## MACROH2A2 (Core histone macro-H2A), Sus scrofa

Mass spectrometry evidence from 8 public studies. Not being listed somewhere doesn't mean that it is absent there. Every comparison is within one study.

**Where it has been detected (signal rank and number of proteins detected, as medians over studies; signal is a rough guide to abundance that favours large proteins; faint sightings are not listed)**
- longissimus dorsi muscle  #1200 of 5100 (1 study)
- airway leukocytes  #1200 of 2400 (1 study)
- anterior pituitary cells  #2300 of 6400 (1 study)
- pancreas  #2300 of 6500 (2 studies, 2200 to 2400)
- granulosa cells  #1700 of 3100 (1 study)
- lung  #2000 of 4200 (2 studies, 990 to 3100)
- kidney  #2200 of 3300 (1 study)